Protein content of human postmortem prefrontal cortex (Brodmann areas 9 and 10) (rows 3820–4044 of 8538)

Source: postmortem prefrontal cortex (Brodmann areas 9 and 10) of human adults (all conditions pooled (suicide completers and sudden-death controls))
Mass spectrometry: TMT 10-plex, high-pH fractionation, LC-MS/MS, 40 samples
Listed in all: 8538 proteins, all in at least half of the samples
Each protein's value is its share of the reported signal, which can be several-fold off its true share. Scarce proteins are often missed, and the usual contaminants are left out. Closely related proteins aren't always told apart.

3820. HM13 Signal peptide peptidase — 39 ppm
3821. KANK3 KN motif and ankyrin repeat domain-containing protein 3 — 39 ppm
3822. CCDC186 Coiled-coil domain-containing protein 186 — 38 ppm
3823. CCDC85A Coiled-coil domain-containing protein 85A — 38 ppm
3824. SNRPB2 U2 small nuclear ribonucleoprotein B'' — 38 ppm
3825. MRPL38 Large ribosomal subunit protein mL38 — 38 ppm
3826. VARS2 Valine--tRNA ligase, mitochondrial — 38 ppm
3827. CACNG2 Voltage-dependent calcium channel gamma-2 subunit — 38 ppm
3828. AP3S1 AP-3 complex subunit sigma-1 — 38 ppm
3829. TCF25 Ribosome quality control complex subunit TCF25 — 38 ppm
3830. STAM2 Signal transducing adapter molecule 2 — 38 ppm
3831. KIF1B Kinesin-like protein KIF1B — 38 ppm
3832. COPS7B COP9 signalosome complex subunit 7b — 38 ppm
3833. HSBP1 Heat shock factor-binding protein 1 — 38 ppm
3834. CCDC25 Coiled-coil domain-containing protein 25 — 38 ppm
3835. HMGN4 High mobility group nucleosome-binding domain-containing protein 4 — 38 ppm
3836. TBCEL Tubulin-specific chaperone cofactor E-like protein — 38 ppm
3837. PDCD10 Programmed cell death protein 10 — 38 ppm
3838. LPIN1 Phosphatidate phosphatase LPIN1 — 38 ppm
3839. MACO1 Macoilin — 38 ppm
3840. GPRASP2 G-protein coupled receptor-associated sorting protein 2 — 38 ppm
3841. PDCD11 Protein RRP5 homolog — 38 ppm
3842. PCDHGC3 Protocadherin gamma-C3 — 38 ppm
3843. NCK1 SH2/SH3 adapter protein NCK1 — 38 ppm
3844. BSDC1 BSD domain-containing protein 1 — 38 ppm
3845. COX15 Heme A synthase COX15 — 38 ppm
3846. OGFR Opioid growth factor receptor — 38 ppm
3847. MTFR1L Mitochondrial fission regulator 1-like — 38 ppm
3848. NLGN4X Neuroligin-4, X-linked — 38 ppm
3849. GPT2 Alanine aminotransferase 2 — 38 ppm
3850. KCNA4 Potassium voltage-gated channel subfamily A member 4 — 38 ppm
3851. PAFAH1B3 Platelet-activating factor acetylhydrolase IB subunit alpha1 — 38 ppm
3852. CBX5 Chromobox protein homolog 5 — 38 ppm
3853. DDR1 Epithelial discoidin domain-containing receptor 1 — 38 ppm
3854. UCKL1 Uridine-cytidine kinase-like 1 — 38 ppm
3855. H2AZ2 Histone H2A.V — 38 ppm
3856. TNKS1BP1 182 kDa tankyrase-1-binding protein — 38 ppm
3857. ABCA8 ABC-type organic anion transporter ABCA8 — 38 ppm
3858. ULK1 Serine/threonine-protein kinase ULK1 — 38 ppm
3859. PYM1 Partner of Y14 and mago — 38 ppm
3860. QPRT Nicotinate-nucleotide pyrophosphorylase [carboxylating] — 38 ppm
3861. INSR Insulin receptor — 38 ppm
3862. PGAP1 GPI inositol-deacylase — 38 ppm
3863. MERTK Tyrosine-protein kinase Mer — 38 ppm
3864. VPS37A Vacuolar protein sorting-associated protein 37A — 38 ppm
3865. SORCS1 VPS10 domain-containing receptor SorCS1 — 38 ppm
3866. CTBP2 C-terminal-binding protein 2 — 38 ppm
3867. SNX25 Sorting nexin-25 — 38 ppm
3868. ASH2L Set1/Ash2 histone methyltransferase complex subunit ASH2 — 38 ppm
3869. SSR4 Translocon-associated protein subunit delta — 38 ppm
3870. CLSTN3 Calsyntenin-3 — 38 ppm
3871. GNG4 Guanine nucleotide-binding protein G(I)/G(S)/G(O) subunit gamma-4 — 38 ppm
3872. NUDT12 NAD-capped RNA hydrolase NUDT12 — 38 ppm
3873. TIMM8A Mitochondrial import inner membrane translocase subunit Tim8 A — 38 ppm
3874. GGPS1 Geranylgeranyl pyrophosphate synthase — 38 ppm
3875. CCZ1B Vacuolar fusion protein CCZ1 homolog B — 38 ppm
3876. IGSF3 Immunoglobulin superfamily member 3 — 38 ppm
3877. EMC10 ER membrane protein complex subunit 10 — 38 ppm
3878. ABHD6 Monoacylglycerol lipase ABHD6 — 38 ppm
3879. RBFOX1 RNA binding protein fox-1 homolog — 38 ppm
3880. RPS6KA3 Ribosomal protein S6 kinase alpha-3 — 38 ppm
3881. FIG4 Polyphosphoinositide phosphatase — 38 ppm
3882. PPP2R5A Serine/threonine-protein phosphatase 2A 56 kDa regulatory subunit alpha isoform — 38 ppm
3883. KHDRBS2 KH domain-containing, RNA-binding, signal transduction-associated protein 2 — 38 ppm
3884. YOD1 Ubiquitin thioesterase OTU1 — 37 ppm
3885. DCPS m7GpppX diphosphatase — 37 ppm
3886. ARSA Arylsulfatase A — 37 ppm
3887. LYRM1 LYR motif-containing protein 1 — 37 ppm
3888. ARMCX2 Armadillo repeat-containing X-linked protein 2 — 37 ppm
3889. PHYHD1 Phytanoyl-CoA dioxygenase domain-containing protein 1 — 37 ppm
3890. GABRA5 Gamma-aminobutyric acid receptor subunit alpha-5 — 37 ppm
3891. ARRB2 Beta-arrestin-2 — 37 ppm
3892. DPP7 Dipeptidyl peptidase 2 — 37 ppm
3893. RPS6KA4 Ribosomal protein S6 kinase alpha-4 — 37 ppm
3894. PNCK Calcium/calmodulin-dependent protein kinase type 1B — 37 ppm
3895. RANBP3 Ran-binding protein 3 — 37 ppm
3896. GPCPD1 Glycerophosphocholine phosphodiesterase GPCPD1 — 37 ppm
3897. AAMP Angio-associated migratory cell protein — 37 ppm
3898. BGN Biglycan — 37 ppm
3899. MDP1 Magnesium-dependent phosphatase 1 — 37 ppm
3900. FOXRED1 FAD-dependent oxidoreductase domain-containing protein 1 — 37 ppm
3901. PON2 Serum paraoxonase/arylesterase 2 — 37 ppm
3902. TMOD3 Tropomodulin-3 — 37 ppm
3903. LGI4 Leucine-rich repeat LGI family member 4 — 37 ppm
3904. PPM1K Protein phosphatase Mn(2+)-dependent 1K — 37 ppm
3905. CNDP1 Beta-Ala-His dipeptidase — 37 ppm
3906. DAPK1 Death-associated protein kinase 1 — 37 ppm
3907. PTPN1 Tyrosine-protein phosphatase non-receptor type 1 — 37 ppm
3908. DCAF6 DDB1- and CUL4-associated factor 6 — 37 ppm
3909. RECQL ATP-dependent DNA helicase Q1 — 37 ppm
3910. NCBP1 Nuclear cap-binding protein subunit 1 — 37 ppm
3911. CDH20 Cadherin-20 — 37 ppm
3912. PRP4K Serine/threonine-protein kinase PRP4 homolog — 37 ppm
3913. MRPL22 39S ribosomal protein L22, mitochondrial — 37 ppm
3914. HCCS Holocytochrome c-type synthase — 37 ppm
3915. ZPR1 Zinc finger protein ZPR1 — 37 ppm
3916. LYRM7 Complex III assembly factor LYRM7 — 37 ppm
3917. FBXW11 F-box/WD repeat-containing protein 11 — 37 ppm
3918. DHRS1 Dehydrogenase/reductase SDR family member 1 — 37 ppm
3919. RPS6KC1 Ribosomal protein S6 kinase delta-1 — 37 ppm
3920. PCDH17 Protocadherin-17 — 37 ppm
3921. UBASH3B Ubiquitin-associated and SH3 domain-containing protein B — 37 ppm
3922. ALG1 Chitobiosyldiphosphodolichol beta-mannosyltransferase — 37 ppm
3923. S100B Protein S100-B — 37 ppm
3924. LYNX1 Ly-6/neurotoxin-like protein 1 — 37 ppm
3925. QNG1 Queuosine 5'-phosphate N-glycosylase/hydrolase — 37 ppm
3926. PIN4 Peptidyl-prolyl cis-trans isomerase NIMA-interacting 4 — 37 ppm
3927. POLR3A DNA-directed RNA polymerase III subunit RPC1 — 37 ppm
3928. GNS N-acetylglucosamine-6-sulfatase — 37 ppm
3929. LGALSL Galectin-related protein — 37 ppm
3930. CDV3 Protein CDV3 homolog — 37 ppm
3931. LMCD1 LIM and cysteine-rich domains protein 1 — 37 ppm
3932. TM9SF3 Transmembrane 9 superfamily member 3 — 36 ppm
3933. ARMH3 Armadillo-like helical domain-containing protein 3 — 36 ppm
3934. EIF4ENIF1 Eukaryotic translation initiation factor 4E transporter — 36 ppm
3935. SMYD3 Histone-lysine N-methyltransferase SMYD3 — 36 ppm
3936. MATK Megakaryocyte-associated tyrosine-protein kinase — 36 ppm
3937. SCLY Selenocysteine lyase — 36 ppm
3938. SCAMP4 Secretory carrier-associated membrane protein 4 — 36 ppm
3939. MUL1 Mitochondrial ubiquitin ligase activator of NFKB 1 — 36 ppm
3940. TBR1 T-box brain protein 1 — 36 ppm
3941. GPRC5B G-protein coupled receptor family C group 5 member B — 36 ppm
3942. AUP1 Lipid droplet-regulating VLDL assembly factor AUP1 — 36 ppm
3943. MRPS18B Small ribosomal subunit protein mS40 — 36 ppm
3944. ZC3H18 Zinc finger CCCH domain-containing protein 18 — 36 ppm
3945. ARHGEF18 Rho guanine nucleotide exchange factor 18 — 36 ppm
3946. UBE4B Ubiquitin conjugation factor E4 B — 36 ppm
3947. B3GAT3 Galactosylgalactosylxylosylprotein 3-beta-glucuronosyltransferase 3 — 36 ppm
3948. HIF1AN Hypoxia-inducible factor 1-alpha inhibitor — 36 ppm
3949. PECAM1 Platelet endothelial cell adhesion molecule — 36 ppm
3950. BAX Apoptosis regulator BAX — 36 ppm
3951. SLC20A2 Sodium-dependent phosphate transporter 2 — 36 ppm
3952. SUN2 SUN domain-containing protein 2 — 36 ppm
3953. C3orf33 Protein C3orf33 — 36 ppm
3954. SLC2A13 Proton myo-inositol cotransporter — 36 ppm
3955. MRPS34 28S ribosomal protein S34, mitochondrial — 36 ppm
3956. SRSF6 Serine/arginine-rich splicing factor 6 — 36 ppm
3957. MRPL40 Large ribosomal subunit protein mL40 — 36 ppm
3958. RIPOR1 Rho family-interacting cell polarization regulator 1 — 36 ppm
3959. WDR45B WD repeat domain phosphoinositide-interacting protein 3 — 36 ppm
3960. MRPL50 Large ribosomal subunit protein mL50 — 36 ppm
3961. MRPS25 Small ribosomal subunit protein mS25 — 36 ppm
3962. PHKA2 Phosphorylase b kinase regulatory subunit alpha, liver isoform — 36 ppm
3963. D2HGDH D-2-hydroxyglutarate dehydrogenase, mitochondrial — 36 ppm
3964. USP20 Ubiquitin carboxyl-terminal hydrolase 20 — 36 ppm
3965. GRIK3 Glutamate receptor ionotropic, kainate 3 — 36 ppm
3966. PSMD5 26S proteasome non-ATPase regulatory subunit 5 — 36 ppm
3967. PLD1 Phospholipase D1 — 36 ppm
3968. GALM Galactose mutarotase — 36 ppm
3969. TP53RK EKC/KEOPS complex subunit TP53RK — 36 ppm
3970. IGKV3-20 Immunoglobulin kappa variable 3-20 — 36 ppm
3971. PVR Poliovirus receptor — 36 ppm
3972. DDX21 Nucleolar RNA helicase 2 — 36 ppm
3973. MRPS28 Small ribosomal subunit protein bS1m — 36 ppm
3974. KCNA1 Potassium voltage-gated channel subfamily A member 1 — 36 ppm
3975. HMGN2 Non-histone chromosomal protein HMG-17 — 35 ppm
3976. TMA7 Translation machinery-associated protein 7 — 35 ppm
3977. CSTF2T Cleavage stimulation factor subunit 2 tau variant — 35 ppm
3978. OXSM 3-oxoacyl-[acyl-carrier-protein] synthase, mitochondrial — 35 ppm
3979. SGPL1 Sphingosine-1-phosphate lyase 1 — 35 ppm
3980. FAM98A Protein FAM98A — 35 ppm
3981. AGFG2 Arf-GAP domain and FG repeat-containing protein 2 — 35 ppm
3982. FAM120B Constitutive coactivator of peroxisome proliferator-activated receptor gamma — 35 ppm
3983. NUDT2 Bis(5'-nucleosyl)-tetraphosphatase [asymmetrical] — 35 ppm
3984. UQCC1 Ubiquinol-cytochrome c reductase complex assembly factor 1 — 35 ppm
3985. SLC39A7 Zinc transporter SLC39A7 — 35 ppm
3986. PPIP5K1 Inositol hexakisphosphate and diphosphoinositol-pentakisphosphate kinase 1 — 35 ppm
3987. TMEM63B Mechanosensitive cation channel TMEM63B — 35 ppm
3988. TSTD1 Thiosulfate:glutathione sulfurtransferase — 35 ppm
3989. TBC1D5 TBC1 domain family member 5 — 35 ppm
3990. GOSR1 Golgi SNAP receptor complex member 1 — 35 ppm
3991. ARMCX3 Armadillo repeat-containing X-linked protein 3 — 35 ppm
3992. USP32 Ubiquitin carboxyl-terminal hydrolase 32 — 35 ppm
3993. CPM Carboxypeptidase M — 35 ppm
3994. FAM185A Protein FAM185A — 35 ppm
3995. ART3 Ecto-ADP-ribosyltransferase 3 — 35 ppm
3996. PLPPR4 Phospholipid phosphatase-related protein type 4 — 35 ppm
3997. CNOT4 CCR4-NOT transcription complex subunit 4 — 35 ppm
3998. ADAM10 Disintegrin and metalloproteinase domain-containing protein 10 — 35 ppm
3999. MOB4 MOB-like protein phocein — 35 ppm
4000. USP25 Ubiquitin carboxyl-terminal hydrolase 25 — 35 ppm
4001. LSM14B Protein LSM14 homolog B — 35 ppm
4002. PDE4B 3',5'-cyclic-AMP phosphodiesterase 4B — 35 ppm
4003. NME3 Nucleoside diphosphate kinase 3 — 35 ppm
4004. HDAC6 Protein deacetylase HDAC6 — 35 ppm
4005. NECTIN2 Nectin-2 — 35 ppm
4006. HACD2 Very-long-chain (3R)-3-hydroxyacyl-CoA dehydratase 2 — 35 ppm
4007. MAGED4 Melanoma-associated antigen D4 — 35 ppm
4008. DENND10 DENN domain-containing protein 10 — 35 ppm
4009. ATE1 Arginyl-tRNA--protein transferase 1 — 35 ppm
4010. STAMBPL1 AMSH-like protease — 35 ppm
4011. DPM1 Dolichol-phosphate mannosyltransferase subunit 1 — 35 ppm
4012. PUS1 Pseudouridylate synthase 1 homolog — 35 ppm
4013. TBC1D7 TBC1 domain family member 7 — 35 ppm
4014. PEX5 Peroxisomal targeting signal 1 receptor — 35 ppm
4015. RPL37A Large ribosomal subunit protein eL43 — 35 ppm
4016. PDE4DIP Myomegalin — 35 ppm
4017. WWC1 Protein KIBRA — 35 ppm
4018. FNBP1L Formin-binding protein 1-like — 35 ppm
4019. ACBD5 Acyl-CoA-binding domain-containing protein 5 — 35 ppm
4020. TGOLN2 Trans-Golgi network integral membrane protein 2 — 35 ppm
4021. NSMF NMDA receptor synaptonuclear signaling and neuronal migration factor — 34 ppm
4022. PPP1R16A Protein phosphatase 1 regulatory subunit 16A — 34 ppm
4023. ATG5 Autophagy protein 5 — 34 ppm
4024. TYRO3 Tyrosine-protein kinase receptor TYRO3 — 34 ppm
4025. UBE2D3 Ubiquitin-conjugating enzyme E2 D3 — 34 ppm
4026. SAFB2 Scaffold attachment factor B2 — 34 ppm
4027. TBC1D10A TBC1 domain family member 10A — 34 ppm
4028. DNAL1 Dynein axonemal light chain 1 — 34 ppm
4029. ANKRD17 Ankyrin repeat domain-containing protein 17 — 34 ppm
4030. COMMD5 COMM domain-containing protein 5 — 34 ppm
4031. GRK5 G protein-coupled receptor kinase 5 — 34 ppm
4032. CCP110 Centriolar coiled-coil protein of 110 kDa — 34 ppm
4033. RTKN Rhotekin — 34 ppm
4034. PRPF3 U4/U6 small nuclear ribonucleoprotein Prp3 — 34 ppm
4035. EEF1E1 Eukaryotic translation elongation factor 1 epsilon-1 — 34 ppm
4036. MRPL44 Large ribosomal subunit protein mL44 — 34 ppm
4037. BLOC1S1 Biogenesis of lysosome-related organelles complex 1 subunit 1 — 34 ppm
4038. PPM1E Protein phosphatase 1E — 34 ppm
4039. RNF11 RING finger protein 11 — 34 ppm
4040. MOSPD2 Motile sperm domain-containing protein 2 — 34 ppm
4041. MRPL17 Large ribosomal subunit protein bL17m — 34 ppm
4042. LCLAT1 Lysocardiolipin acyltransferase 1 — 34 ppm
4043. GRAMD1B Protein Aster-B — 34 ppm
4044. CABP1 Calcium-binding protein 1 — 34 ppm